**Homo sapiens SSR2 (Translocon-associated protein subunit beta)**

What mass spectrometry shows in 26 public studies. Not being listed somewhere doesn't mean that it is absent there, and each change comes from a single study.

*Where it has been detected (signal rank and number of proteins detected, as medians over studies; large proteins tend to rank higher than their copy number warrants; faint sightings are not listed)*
  Kasumi-1 cells  rank 470 of 3000 (1 study)
  OCI-AML3 cells  rank 510 of 2900 (1 study)
  HSC-6 cells  rank 650 of 3200 (1 study)
  SCC-25 cells  rank 720 of 3300 (1 study)
  bile duct  rank 1100 of 4600 (1 study)
  sputum  rank 800 of 1800 (1 study)
  pancreas  rank 1300 of 3300 (2 studies, 800 to 1900)
  OCI-AML2 cells  rank 1200 of 2700 (1 study)
  MD55A3 cells  rank 2900 of 7700 (1 study)
  bronchoalveolar lavage fluid  rank 2400 of 4600 (1 study)
  perirhinal cortex  rank 2500 of 4900 (1 study)
  entorhinal cortex  rank 2600 of 4800 (1 study)
  C3A cells  rank 2200 of 3400 (1 study)
  CA1 region of hippocampus  rank 2800 of 5300 (1 study)
  hippocampus  rank 2900 of 5300 (1 study)
  renal proximal tubular epithelial cells  rank 3300 of 6400 (1 study)
  exocrine pancreas  rank 3600 of 6700 (1 study)
  renal proximal tubular epithelial cells (Homo sapiens with BK polyomavirus)  rank 3600 of 6400 (1 study)
  HaCaT cells (Homo sapiens with Human alphaherpesvirus 1)  rank 3600 of 5800 (1 study)
  HaCaT cells  rank 3800 of 5800 (1 study)
  skin tumor  rank 4000 of 6500 (1 study)
  THP-1 cells  rank 4300 of 7100 (1 study)
  transplanted colon organoids  rank 4500 of 6700 (1 study)
  HFFF-TERT fibroblasts (Homo sapiens with Vaccinia virus)  rank 4800 of 7200 (1 study)
  HFFF-TERT fibroblasts  rank 4800 of 7000 (1 study)
  colon organoids  rank 5100 of 7500 (1 study)

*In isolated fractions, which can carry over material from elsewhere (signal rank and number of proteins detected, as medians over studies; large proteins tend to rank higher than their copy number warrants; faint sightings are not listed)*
  engineered vascular tissue, ECM-enriched extract (guanidine)  rank 280 of 7800 (1 study)
  myeloma plasma cells, cell surface  rank 310 of 2000 (1 study)
  engineered vascular tissue, soluble extract  rank 620 of 8100 (1 study)
  K562 cells, mitochondria insoluble fraction  rank 580 of 2700 (1 study)
  K562 cells, mitochondria  rank 760 of 3100 (1 study)

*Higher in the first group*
  primary B cells isolated from human peripheral blood and cultured; EBV infection (14 days) vs uninfected: 1.8× (n=3)
  human Flp-In T-REx HEK293 cells inducibly expressing V5-FLAG-tagged GCase or empty vector; E326K GCase overexpression vs empty vector: 1.5× (n=2)
  human Flp-In T-REx HEK293 cells inducibly expressing V5-FLAG-tagged GCase or empty vector; L444P GCase overexpression vs empty vector: 1.4× (n=2)
  human MiaPaCa-2 pancreatic cancer cells; FT709 (10 µM, 24 h) vs DMSO: 1.8× (n=6)
  human MiaPaCa-2 pancreatic cancer cells; WEHI-092 (10 µM, 24 h) vs DMSO: 1.7× (n=5)

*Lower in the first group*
  human A549 cells; NS1 G184R vs NS1 G184 virus (dsRNA-binding mutant, F103/M106 background): quantified only in dsRBD mutant FM G184 (n=6)

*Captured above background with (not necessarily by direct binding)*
  Sec61b pull-downs from human HEK293 cells; wild-type Sec61b pull-down vs control pull-down: 11× (n=2)
  Sec61b pull-downs from human HEK293 cells; wild-type Sec61b pull-down with ER stress-inducing drug vs control pull-down: 13× (n=2)

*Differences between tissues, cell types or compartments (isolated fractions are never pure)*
  Homo sapiens; islets vs exocrine tissue, non-pregnant: 2× lower (n=6)